# SIK3 – Serine/threonine-protein kinase SIK3 in Homo sapiens

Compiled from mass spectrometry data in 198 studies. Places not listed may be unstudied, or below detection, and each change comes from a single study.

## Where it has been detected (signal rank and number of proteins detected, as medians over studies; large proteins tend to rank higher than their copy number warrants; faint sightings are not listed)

  2-cell embryo: no. 1500 of 6100 (1 study)
  OCI-Ly1 cells: no. 1800 of 7900 (1 study)
  germinal vesicle oocytes: no. 1600 of 6000 (1 study)
  prefrontal cortex: no. 2000 of 8500 (1 study)
  soleus muscle: no. 1700 of 5800 (1 study)
  CA1 region of hippocampus: no. 1800 of 5300 (1 study)
  D283 Med cells: no. 2600 of 9600 (1 study)
  white matter: no. 1900 of 4700 (2 studies, 1500 to 2300)
  perirhinal cortex: no. 2000 of 4900 (1 study)
  HFFF-TERT fibroblasts (Homo sapiens with Human betaherpesvirus 5): no. 2800 of 7800 (1 study)
  Purkinje cells: no. 1900 of 3400 (1 study)
  substantia nigra: no. 2300 of 5000 (2 studies, 2200 to 2500)
  temporal cortex: no. 2300 of 4800 (2 studies, 2100 to 2400)
  MM.1S cells: no. 2900 of 7600 (2 studies, 2600 to 3300)
  esophagus: no. 2000 of 3400 (1 study)
  SK-N-BE(2) cells: no. 2700 of 6000 (1 study)
  luminal progenitor cells: no. 2700 of 5800 (1 study)
  medulloblastoma: no. 3100 of 7700 (2 studies, 2300 to 3800)
  Caco-2 cells: no. 2900 of 6800 (3 studies, 2600 to 4900)
  GSC456 glioblastoma stem cells: no. 3000 of 7000 (1 study)
  skeletal muscle fibers: no. 2100 of 3200 (1 study)
  RC-K8 cells: no. 3300 of 7800 (1 study)
  SK-MEL-28 cells: no. 3900 of 11000 (1 study)
  adrenal gland: no. 2300 of 3600 (1 study)
  HFFF2 cells (Homo sapiens with Human betaherpesvirus 5): no. 3200 of 6800 (1 study)
  bone marrow stromal stem cells: no. 2400 of 3700 (1 study)
  hippocampus: no. 2500 of 4200 (3 studies, 2300 to 2900)
  cerebellum: no. 2500 of 3900 (1 study)
  entorhinal cortex: no. 2700 of 4800 (1 study)
  blastocyst: no. 3000 of 5800 (1 study)
  iPSC-derived dopaminergic neurons: no. 3700 of 8800 (1 study)
  iPSC-derived retinal pigment epithelium: no. 3500 of 7600 (1 study)
  VL-17A cells: no. 3200 of 6100 (1 study)
  NCI-H660 cells: no. 4000 of 9500 (1 study)
  bone marrow mesenchymal stem cells: no. 3500 of 7100 (1 study)
  MDA-MB-231 cells: no. 3300 of 6400 (8 studies, middle half 2600 to 4100)
  KBM-7 cells: no. 3600 of 7500 (1 study)
  osteoblasts: no. 3500 of 7100 (1 study)
  sperm: no. 3500 of 6800 (2 studies, 3400 to 3600)
  medulloblastoma tumor: no. 3900 of 8300 (1 study)
  osteosarcoma cells: no. 3600 of 7100 (1 study)
  NCI-H929 cells: no. 4000 of 8500 (1 study)
  Huh7 cells: no. 4400 of 10000 (2 studies, 3600 to 5200)
  placenta barrier model: no. 3600 of 7000 (1 study)
  iPSC-derived cortical neurons: no. 3000 of 4600 (1 study)
  fibroblasts (Homo sapiens with human cytomegalovirus): no. 3600 of 6600 (1 study)
  pancreatic islets: no. 3700 of 6900 (1 study)
  giant cell tumor of bone cells: no. 3700 of 7000 (1 study)
  kidney endothelial cells: no. 4100 of 8500 (1 study)
  Ramos cells: no. 3700 of 6800 (1 study)
  lymphoma cell lines: no. 4300 of 9100 (1 study)
  MDA-MB-468 cells: no. 4800 of 11000 (1 study)
  mesenchymal stem cells: no. 3800 of 6900 (2 studies, 3100 to 4600)
  JJN-3 cells: no. 4300 of 8400 (1 study)
  testis: no. 3500 of 5700 (1 study)
  brain endothelial cells: no. 4300 of 8500 (1 study)
  lung endothelial cells: no. 4300 of 8500 (1 study)
  SK-MEL-2 cells: no. 3800 of 6600 (1 study)
  U2OS cells: no. 4600 of 9300 (2 studies, 3900 to 5300)
  dentate gyrus: no. 3300 of 4900 (1 study)
  aortic endothelial cells: no. 4400 of 8600 (1 study)
  liver: no. 4100 of 7500 (2 studies, 3900 to 4400)
  foreskin fibroblasts: no. 4600 of 9000 (1 study)
  HEK293T cells: no. 4400 of 8100 (7 studies, 1800 to 5600)
  HMy2.C1R cells: no. 4300 of 7700 (1 study)
  HepG2 cells: no. 4200 of 7200 (4 studies, 1000 to 6300)
  brain: no. 3500 of 5100 (3 studies, 1800 to 3500)
  heart left ventricle: no. 4100 of 6800 (2 studies, 3200 to 4900)
  BT-549 cells: no. 4300 of 7500 (1 study)
  HFFF-TERT fibroblasts (Homo sapiens with human cytomegalovirus): no. 4200 of 7300 (1 study)
  1321N1 cells: no. 5100 of 11000 (1 study)
  liver endothelial cells: no. 4600 of 8400 (1 study)
  cholangiocytes: no. 4300 of 7500 (1 study)
  H1299 cells: no. 4300 of 7500 (2 studies, 3700 to 4900)
  THP-1 macrophages: no. 4200 of 7100 (1 study)
  DKFZ-BT66 cells: no. 3800 of 5700 (1 study)
  urothelial cells: no. 4300 of 7500 (1 study)
  urothelial cells (Homo sapiens with BK polyomavirus): no. 4300 of 7500 (1 study)
  NALM-6 cells: no. 4500 of 8100 (1 study)
  embryonic stem cells: no. 4800 of 9300 (2 studies, 4700 to 4900)
  dermal fibroblasts: no. 3800 of 5700 (2 studies, 1700 to 5900)
  cardiac endothelial cells: no. 4600 of 8400 (1 study)
  embryoid bodies: no. 4900 of 9500 (1 study)
  kidney: no. 4100 of 6400 (1 study)
  T-ALL cells: no. 4400 of 7500 (1 study)
  granulosa cells: no. 3800 of 5700 (1 study)
  cerebral cortex: no. 3800 of 5500 (3 studies, 2300 to 3800)
  blood outgrowth endothelial cells: no. 4700 of 8300 (1 study)
  myocardium: no. 4000 of 6000 (1 study)
  MCF10A cells: no. 4700 of 8300 (2 studies, 3400 to 6000)
  hESC-derived organoids: no. 4400 of 7200 (1 study)
  cerebral organoids: no. 4500 of 7500 (3 studies, 4500 to 5200)
  induced pluripotent stem cells: no. 5100 of 9600 (3 studies, 3500 to 5700)
  HUVEC: no. 4900 of 8500 (1 study)
  THP-1 macrophages (Homo sapiens with Vaccinia virus): no. 4500 of 7200 (1 study)
  renal proximal tubular epithelial cells: no. 4600 of 7500 (1 study)
  renal proximal tubular epithelial cells (Homo sapiens with BK polyomavirus): no. 4600 of 7500 (1 study)
  SH-SY5Y cells: no. 5000 of 8700 (7 studies, 3900 to 5600)
  iPSC-derived neural cells: no. 4900 of 8300 (1 study)
  kidney tubular epithelial cells: no. 5200 of 9200 (1 study)
  breast tumor: no. 4400 of 6700 (1 study)
  PC-3 cells: no. 5100 of 9000 (1 study)
  exocrine pancreas: no. 4400 of 6700 (1 study)
  iPSC-derived cardiomyocytes: no. 5700 of 11000 (1 study)
  cortical organoids: no. 4200 of 6100 (1 study)
  MAST109 cells: no. 5100 of 8700 (1 study)
  HT-1080 cells: no. 5100 of 8900 (1 study)
  AML cells: no. 4500 of 6600 (1 study)
  cardiac organoids: no. 4500 of 6600 (1 study)
  dermal microvascular endothelial cells: no. 4500 of 6500 (1 study)
  OPM-2 cells: no. 5000 of 8100 (1 study)
  Jurkat cells: no. 5100 of 8400 (3 studies, 3700 to 6100)
  HFFF2 cells: no. 4600 of 6700 (1 study)
  Mast97 cells: no. 5300 of 8700 (1 study)
  HaCaT cells (Homo sapiens with Human alphaherpesvirus 1): no. 4600 of 6600 (1 study)
  mesangial cells: no. 4700 of 6800 (1 study)
  HEK293 cells: no. 5200 of 8200 (7 studies, 3700 to 6200)
  1BR3-hTERT cells: no. 4900 of 7400 (1 study)
  kidney tubulointerstitium: no. 4700 of 6800 (1 study)
  HCT116 cells: no. 5400 of 8800 (4 studies, 4100 to 5800)
  Caco-2 cells (Homo sapiens with Severe acute respiratory syndrome coronavirus 2): no. 4900 of 7400 (1 study)
  PANC-1 cells: no. 5300 of 8400 (3 studies, 3700 to 5800)
  LP-1 cells: no. 5200 of 8100 (1 study)
  K562 cells: no. 5200 of 8100 (5 studies, 2700 to 5900)
  IMR-90 cells: no. 5400 of 8800 (1 study)
  HaCaT cells: no. 5500 of 9000 (2 studies, 5400 to 5500)
  LS1034 cells: no. 5100 of 7900 (1 study)
  Ewing sarcoma cells: no. 5000 of 7300 (1 study)
  Flp-In T-REx 293 cells: no. 5300 of 8300 (1 study)
  THP-1 cells: no. 4900 of 7100 (1 study)
  A375 cells: no. 5400 of 8500 (2 studies, 5300 to 5500)
  KCNR cells: no. 5500 of 8700 (1 study)
  LS180 cells: no. 6100 of 11000 (1 study)
  A2780 cells: no. 5100 of 7300 (1 study)
  T-REx-293 cells: no. 5700 of 8900 (1 study)
  BLM cells: no. 5300 of 7700 (1 study)
  endothelial colony forming cells: no. 5800 of 8300 (1 study)
  ovarian tumor: no. 6000 of 8900 (1 study)
  Merkel cell carcinoma xenograft tumor (Homo sapiens with Mus musculus): no. 6800 of 11000 (1 study)
  colorectal tumor: no. 6900 of 10000 (1 study)

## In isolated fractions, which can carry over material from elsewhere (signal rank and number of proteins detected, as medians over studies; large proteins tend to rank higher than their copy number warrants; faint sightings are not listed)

  brain white matter, myelin: no. 730 of 4600 (1 study)
  angular gyrus, sarkosyl-insoluble fraction: no. 1100 of 7500 (1 study)

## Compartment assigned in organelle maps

  cytosol, including cytoskeleton: U251 cells

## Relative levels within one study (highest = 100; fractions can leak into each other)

  haematopoietic and lymphoid cancer cell lines 100, stomach cancer cell lines 81, pleura cancer cell lines 79, soft tissue cancer cell lines 76, down to prostate cancer cell lines 34
  fractions of neural stem cells: cytosol 100, whole 81, nucleus 32
  MCF-12F cells mitochondria 100, MDA-MB-231 cells mitochondria 5, T47D cells mitochondria 3
  fractions of HEK293T cells: REEP5-positive ER membrane vesicles 100, whole 72, microsomes 52

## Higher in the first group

  CR-1-31-B (10 nM, 36 h) vs DMSO, in human A375 melanoma cells: 1.6× (n=4)
  HSV-1 infection 36 h vs 0 h, in human gingival fibroblasts cultured in vitro: 1.7× (n=3)
  HSV-1 infection 48 h vs 0 h, in human gingival fibroblasts cultured in vitro: 1.8× (n=3)
  HSV-1 infection 72 h vs 0 h, in human gingival fibroblasts cultured in vitro: 2× (n=3)
  auxin-induced UPF1 depletion (24 h) vs DMSO, in human HCT116 cells with auxin-inducible degron-tagged UPF1: 1.8× (n=4)
  Ngn2-induced neurons (18 days) vs hiPSCs, in human hiPSC-derived Ngn2-induced neurons vs human hiPSCs: 3.9× (n=2)
  day 14 of neuronal induction vs undifferentiated iPSCs, in human iPSC-derived cells carrying doxycycline-inducible NGN2, cultured feeder-free: 1.7× (n=3)
  day 60 vs day 5 of maturation, cTnC D65A mutant, in human iPSC-derived cardiomyocytes: 3.8× (n=3)
  LPS (24 h) vs unstimulated, in human iPSC-derived macrophages (KOLF2 line) differentiated in culture: 1.7× (n=3)
  chronic BRAF-inhibitor resistant vs parental, both DMSO-treated, in human K029A melanoma cells: 2× (n=3)
  crenolanib plus HPI-1 combination vs DMSO control, in human MOLM-14 acute myeloid leukemia cells: 1.3× (n=3)
  reconditioning with whole blood vs decellularized, in tissue-engineered human veins: 1.5× (n=15)

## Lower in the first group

  22Rv1 prostate cancer cells vs benign RWPE-1 cells, both in MEM, in human 22Rv1 prostate cancer cells vs human RWPE-1 benign prostate epithelial cells: quantified only in RWPE-1 MEM (n=3)
  EBV infection (2 days) vs uninfected, in primary B cells isolated from human peripheral blood and cultured: 1.5× (n=3)
  EBV infection (4 days) vs uninfected, in primary B cells isolated from human peripheral blood and cultured: 2.2× (n=3)
  EBV infection (7 days) vs uninfected, in primary B cells isolated from human peripheral blood and cultured: 2.9× (n=3)
  EBV infection (14 days) vs uninfected, in primary B cells isolated from human peripheral blood and cultured: 3× (n=3)
  EBV infection (28 days) vs uninfected, in primary B cells isolated from human peripheral blood and cultured: 2.7× (n=3)
  embryoid body differentiation vs undifferentiated stem cells, in embryoid bodies differentiated from human HS980 embryonic stem cells vs human HS980 embryonic stem cells: 1.3× (n=3)
  STIL vs FOXJ1-negative epithelium, in laser-microdissected epithelial cells from human fallopian tube lesions and high-grade serous carcinoma: 1.6× (n=8)
  invasive carcinoma vs FOXJ1-negative epithelium, in laser-microdissected epithelial cells from human fallopian tube lesions and high-grade serous carcinoma: 1.7× (n=6)
  CB039 (24 h) vs DMSO, in human HCT-116 colon cancer cells: 2.2× (n=4)
  CB093 (24 h) vs DMSO, in human HCT-116 colon cancer cells: 1.5× (n=4)
  induced hepatocytes vs iPSCs, both control, in induced hepatocytes differentiated from human iPSCs in culture vs human induced pluripotent stem cells: quantified only in iPSC control (n=5)
  day 12 vs day 0 of neuronal differentiation, in H9 human embryonic stem cells differentiating into induced neurons by NGN2 induction: 1.4× (n=2)
  day 7 of differentiation vs day 0 iPSCs, in human Ff-I01 iPSCs differentiated into hepatocyte-like cells in 2D culture: 2× (n=3)
  day 9 of differentiation vs day 0 iPSCs, in human Ff-I01 iPSCs differentiated into hepatocyte-like cells in 2D culture: 1.8× (n=3)
  day 11 of differentiation vs day 0 iPSCs, in human Ff-I01 iPSCs differentiated into hepatocyte-like cells in 2D culture: 1.7× (n=3)
  day 17 of differentiation vs day 0 iPSCs, in human Ff-I01 iPSCs differentiated into hepatocyte-like cells in 2D culture: 4.7× (n=2)
  day 21 of differentiation vs day 0 iPSCs, in human Ff-I01 iPSCs differentiated into hepatocyte-like cells in 2D culture: 1.7× (n=3)
  LNCaP prostate cancer cells vs benign RWPE-1 cells, both in MEM, in human LNCaP prostate cancer cells vs human RWPE-1 benign prostate epithelial cells: quantified only in RWPE-1 MEM (n=3)
  long-term estrogen-deprived (LTED) vs parental, both serum-starved and unstimulated, in human MCF7 breast cancer cells: 1.9× (n=3)
  tamoxifen-resistant (TAMR) vs parental, both serum-starved and unstimulated, in human MCF7 breast cancer cells: 2.2× (n=3)
  E14 (1 µM, 18 h) vs DMSO, in human MM.1S multiple myeloma cells: 1.5× (n=4)
  500 nM brequinar (7 days) vs DMSO, in human PaTu-8902 pancreatic cancer cells: 1.7× (n=3)
  5 uM brequinar (7 days) vs DMSO, in human PaTu-8902 pancreatic cancer cells: 1.4× (n=3)
  5 uM brequinar (24 h) vs DMSO, in human PaTu-8988T pancreatic cancer cells: 1.4× (n=3)
  day 18 vs day 0 of neuronal induction, 2D culture, in human ReNcell neural stem cells differentiated into neurons: 1.4× (n=2)
  FT671 vs DMSO, undifferentiated, in human SH-SY5Y neuroblastoma cells: 1.5× (n=3)
  hypoxia vs normoxia, both at pH 6.4, in human SW1222 colorectal cancer cells: 2× (n=3)
  acidic pH 6.4 vs pH 7.4, both in hypoxia, in human SW1222 colorectal cancer cells: 1.8× (n=3)
  TBXT-inhibiting DARPin D4 vs control DARPin E3_5, both with non-targeting sgRNA, in human UM-Chor1 chordoma cells expressing Cas9: 1.7× (n=3)

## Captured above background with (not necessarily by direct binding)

  anti-IGF2BP3 pull-down vs control IgG, DMSO vehicle, in anti-IGF2BP3 or control IgG immunoprecipitates from human HCT116 cells: quantified only in IGF2BP3 DMSO (n=3)
  probe XO44 (2 µM, 1 h) vs DMSO, in probe-labelled proteins enriched by NeutrAvidin pull-down from human Jurkat cells: 5.2× (n=3)
  MX2-TurboID fusion vs TurboID released from MX2 (T2A control), both infected with HSV-1, in streptavidin pull-downs of biotinylated proteins from human U87-MG cells expressing doxycycline-induced MX2 constructs with TurboID: quantified only in MX2 HSV-1 (n=4)

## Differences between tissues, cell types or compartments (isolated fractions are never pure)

  nucleus vs cytosol, resting cells, in Homo sapiens CD4+ T cells: 3× lower (n=3)
  membrane/organelle fraction vs cytosol, resting cells, in Homo sapiens CD4+ T cells: 2.3× lower (n=3)
  microsomes vs cell lysate, in human HEK293T cells expressing cleavable epitope-tagged REEP5: 1.4× lower (n=3)
  HLE cells vs PH5CH hepatocytes, in Homo sapiens: 3.8× higher (n=3)
  nucleus vs whole cell input, in human neural stem cells: 2.5× lower (n=4)
  nucleus vs cytosol, in human neural stem cells: 3.2× lower (n=4)
  white matter vs cortex in control brain, in laser-microdissected formalin-fixed post-mortem human brain tissue: 2.3× higher (n=3)

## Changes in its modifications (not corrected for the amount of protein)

  S225 phosphorylation (Q9Y2K2): 10% serum (10 min) vs untreated, in human BT-474 cells: 28× higher (n=4)
  S34 phosphorylation (Q9Y2K2): 10% serum (10 min) vs untreated, in human cardiac myocytes (HCM) in culture: 6.1× lower (n=4)
  S34 phosphorylation (Q9Y2K2): 10% serum (10 min) vs untreated, in human HaCaT cells: 3.5× lower (n=4)
  S34 phosphorylation (Q9Y2K2): 10% serum (10 min) vs untreated, in human ML-1 cells: 3.5× lower (n=4)
  S551 phosphorylation (Q9Y2K2): CT45 siRNA vs control siRNA, carboplatin, in human 59M ovarian cancer cells: 4.1× lower (n=4)
  S551 phosphorylation (Q9Y2K2): osimertinib-resistant AZR4 vs sensitive parental, both treated with 50 nM osimertinib for 1 h, in human H1975 lung adenocarcinoma cells: 2× higher (n=3)
  S551 phosphorylation (Q9Y2K2): advanced heart failure vs non-failing control, in left ventricle myocardium of adult humans: 1.6× lower (n=8)
  S551 phosphorylation (Q9Y2K2): calcium ionophore-derived EVs (30 min) vs PBS, in human HMEC-1 microvascular endothelial cells: 1.9× lower (n=3)
  S551 phosphorylation (Q9Y2K2): tamoxifen-resistant (TAMR) vs parental, both serum-starved and unstimulated, in human MCF7 breast cancer cells: 4.8× lower (n=3)
  S551 phosphorylation (Q9Y2K2): cisplatin for 24 h vs untreated, V5-CT45 cells, in human OVCAR5 ovarian cancer cells: 2.9× lower (n=4)
  S551 phosphorylation (Q9Y2K2): vvDD-IL2 vaccinia virus infection vs mock, in human PANC-1 pancreatic carcinoma cells: 1.4× lower (n=4)
  S551 phosphorylation (Q9Y2K2): differentiated adipocytes (solvent) vs preadipocytes, in differentiated human SGBS adipocytes at day 12 vs human SGBS preadipocytes: 3× lower (n=4)
  S551 phosphorylation (Q9Y2K2): 4 days vs 0 min of differentiation, in human pluripotent stem cells differentiating into cerebral organoids: 1.4× higher (n=4)
  S620 phosphorylation (Q9Y2K2): 10% serum (10 min) vs untreated, in human cardiac myocytes (HCM) in culture: 2.9× lower (n=4)
  S620 phosphorylation (Q9Y2K2): 10% serum (10 min) vs untreated, in human HaCaT cells: 4.9× higher (n=4)
  S620 phosphorylation (Q9Y2K2): 10% serum (10 min) vs untreated, in human HepG2 cells: 2.3× lower (n=4)
  S620 phosphorylation (Q9Y2K2): 10% serum (10 min) vs untreated, in human ML-1 cells: 4.4× lower (n=4)
  S626 phosphorylation (Q9Y2K2): 30 min anti-IgM stimulation vs unstimulated, both with DMSO solvent, in human BL-2 Burkitt lymphoma cells: 1.4× higher (n=2)
  S626 phosphorylation (Q9Y2K2): 10% serum (10 min) vs untreated, in human cardiac myocytes (HCM) in culture: 3.5× lower (n=4)
  S626 phosphorylation (Q9Y2K2): glucagon vs vehicle, in human hepatocellular carcinoma cells, phosphopeptide-enriched: 7.7× higher (n=4)
  S626 phosphorylation (Q9Y2K2): 10% serum (10 min) vs untreated, in human MIA PaCa-2 cells: 1.6× higher (n=4)
  S626 phosphorylation (Q9Y2K2): cisplatin for 24 h vs untreated, V5 control cells, in human OVCAR5 ovarian cancer cells: 2.7× lower (n=4)
  S626 phosphorylation (Q9Y2K2): cisplatin for 24 h vs untreated, V5-CT45 cells, in human OVCAR5 ovarian cancer cells: 2.7× lower (n=4)
  S626 phosphorylation (Q9Y2K2): vvDD-IL2 vaccinia virus infection vs mock, in human PANC-1 pancreatic carcinoma cells: 1.6× lower (n=4)
  S626 phosphorylation (Q9Y2K2): kinase-dead DYRK1A(K188R)-SFB vs wild-type DYRK1A-SFB overexpression, in human RPE-1 retinal pigment epithelial cells: 1.6× higher (n=4)
  S626 phosphorylation (Q9Y2K2): differentiated adipocytes (solvent) vs preadipocytes, in differentiated human SGBS adipocytes at day 12 vs human SGBS preadipocytes: 2.6× lower (n=4)
  S626 phosphorylation (Q9Y2K2): 4 days vs 0 min of differentiation, in human pluripotent stem cells differentiating into cerebral organoids: 2× higher (n=4)
  S626 phosphorylation (Q9Y2K2): 8 days vs 0 min of differentiation, in human pluripotent stem cells differentiating into cerebral organoids: 2× higher (n=4)
  S647 phosphorylation (Q9Y2K2): 30 min anti-IgM stimulation vs unstimulated, both with DMSO solvent, in human BL-2 Burkitt lymphoma cells: 1.8× higher (n=2)
  S731 phosphorylation (Q9Y2K2): CT45 siRNA vs control siRNA, untreated, in human 59M ovarian cancer cells: 1.8× lower (n=4)
  S748 phosphorylation (Q9Y2K2): 10% serum (10 min) vs untreated, in human HaCaT cells: 2.5× lower (n=4)
  S866 phosphorylation (Q9Y2K2): PIM3 overexpression vs control, in human liver cancer cells: 2.9× lower (n=3)
  S866 phosphorylation (Q9Y2K2): okadaic acid vs untreated, in human retinal pigment epithelial cells: 1.3× lower (n=3)
  S974 phosphorylation (Q9Y2K2): 10% serum (10 min) vs untreated, in human ML-1 cells: 2.5× lower (n=4)
  S978 phosphorylation (Q9Y2K2): 30 min anti-IgM stimulation vs unstimulated, both with DMSO solvent, in human BL-2 Burkitt lymphoma cells: 1.6× higher (n=2)
  S978 phosphorylation (Q9Y2K2): 10% serum (10 min) vs untreated, in human cardiac myocytes (HCM) in culture: 8.1× lower (n=4)
  S978 phosphorylation (Q9Y2K2): glucagon vs vehicle, in human hepatocellular carcinoma cells, phosphopeptide-enriched: 22× higher (n=4)
  S978 phosphorylation (Q9Y2K2): cisplatin for 24 h vs untreated, V5-CT45 cells, in human OVCAR5 ovarian cancer cells: 2.1× lower (n=4)
  S978 phosphorylation (Q9Y2K2): kinase-dead DYRK1A(K188R)-SFB vs wild-type DYRK1A-SFB overexpression, in human RPE-1 retinal pigment epithelial cells: 1.5× higher (n=4)
  S978 phosphorylation (Q9Y2K2): 2 µM rosiglitazone vs solvent control, in differentiated human SGBS adipocytes at day 12: 3.8× higher (n=4)
  S978 phosphorylation (Q9Y2K2): differentiated adipocytes (solvent) vs preadipocytes, in differentiated human SGBS adipocytes at day 12 vs human SGBS preadipocytes: 4.7× lower (n=4)
  T1217 phosphorylation (Q9Y2K2): 10% serum (10 min) vs untreated, in human BT-474 cells: 2.2× lower (n=4)
  T1217 phosphorylation (Q9Y2K2): 10% serum (10 min) vs untreated, in human DLD-1 cells: 2.7× lower (n=4)
  T1217 phosphorylation (Q9Y2K2): 10% serum (10 min) vs untreated, in human MIA PaCa-2 cells: 7.5× lower (n=4)
  T1217 phosphorylation (Q9Y2K2): 10% serum (10 min) vs untreated, in human ML-1 cells: 4.5× lower (n=4)
  T221 phosphorylation (Q9Y2K2): 10% serum (10 min) vs untreated, in human cardiac myocytes (HCM) in culture: 1.6× lower (n=4)
  T221 phosphorylation (Q9Y2K2): vvDD-IL2 vaccinia virus infection vs mock, in human PANC-1 pancreatic carcinoma cells: 2× lower (n=4)
  T469 phosphorylation (Q9Y2K2): 2 µM rosiglitazone vs solvent control, in differentiated human SGBS adipocytes at day 12: 1.6× higher (n=4)
  T469 phosphorylation (Q9Y2K2): differentiated adipocytes (solvent) vs preadipocytes, in differentiated human SGBS adipocytes at day 12 vs human SGBS preadipocytes: 3.4× higher (n=4)
  T469 phosphorylation (Q9Y2K2): 4 days vs 0 min of differentiation, in human pluripotent stem cells differentiating into cerebral organoids: 1.7× higher (n=4)
  T469 phosphorylation (Q9Y2K2): 8 days vs 0 min of differentiation, in human pluripotent stem cells differentiating into cerebral organoids: 1.5× higher (n=4)
  T71 phosphorylation (Q9Y2K2): 10% serum (10 min) vs untreated, in human ML-1 cells: 3.2× higher (n=4)